## UGT88A1 UDP-glycosyltransferase 88A1, Arabidopsis thaliana

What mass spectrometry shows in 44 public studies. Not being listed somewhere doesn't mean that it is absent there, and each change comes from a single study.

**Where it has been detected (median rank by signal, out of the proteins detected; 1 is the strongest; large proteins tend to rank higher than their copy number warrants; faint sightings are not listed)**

  leaf epidermis (Arabidopsis thaliana with Fusarium graminearum) | rank 690 of 3600 (1 study)
  leaf epidermis | rank 740 of 3700 (1 study)
  rosette | rank 880 of 3100 (4 studies, 650 to 1100)
  whole plant | rank 1400 of 4600 (5 studies, 1200 to 4800)
  shoot | rank 1400 of 4400 (5 studies, 570 to 1500)
  leaf | rank 1100 of 2800 (11 studies, middle half 770 to 1400)
  seedling (Arabidopsis thaliana with Actinacidiphila cocklensis) | rank 1100 of 2400 (1 study)
  seedling (Arabidopsis thaliana with Actinacidiphila bryophytorum) | rank 1100 of 2400 (1 study)
  seedling | rank 1600 of 4300 (13 studies, middle half 1200 to 1700)
  cultured cells | rank 1800 of 2800 (1 study)
  seed | rank 3100 of 7800 (1 study)
  root | rank 2700 of 5500 (2 studies, 2000 to 3500)
  cell suspension culture | rank 2700 of 4800 (1 study)

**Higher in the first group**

  24 h white light vs 0 h (etiolated) — whole seedlings of Arabidopsis thaliana Col-0 grown 3 days in the dark — 5.5-fold (n=3)
  48 h white light vs 0 h (etiolated) — whole seedlings of Arabidopsis thaliana Col-0 grown 3 days in the dark — 15-fold (n=3)
  72 h white light vs 0 h (etiolated) — whole seedlings of Arabidopsis thaliana Col-0 grown 3 days in the dark — 7-fold (n=3)
  carbon starvation vs control with carbon, in atg7 knockout — Arabidopsis thaliana plants — 1.5-fold (n=4)
  carbon starvation vs control with carbon, in atg8 nine-gene mutant — Arabidopsis thaliana plants — 1.5-fold (n=4)

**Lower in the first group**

  YFP-AFP2 overexpression vs dwa1 dwa2 double mutant, both in dwa1 dwa2 background — dry seeds of Arabidopsis thaliana — 3.2-fold (n=3)
  pNHP1 line vs wild type — leaves of 28-day-old Arabidopsis thaliana plants — 1.6-fold (n=3)
  pNHP2 line vs wild type — leaves of 28-day-old Arabidopsis thaliana plants — 1.8-fold (n=3)
  lincomycin vs untreated, in Col-0 — 6-day-old Arabidopsis thaliana Col-0 seedlings — 3.7-fold (n=3)
  lincomycin vs untreated, in gun1-102 mutant — 6-day-old Arabidopsis thaliana gun1-102 mutant seedlings — 4.1-fold (n=3)

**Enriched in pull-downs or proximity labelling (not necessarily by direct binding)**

  GFP-FREE1 pull-down vs GFP alone — anti-GFP pull-downs from Arabidopsis thaliana seedlings — quantified only in GFP-FREE1 (n=3)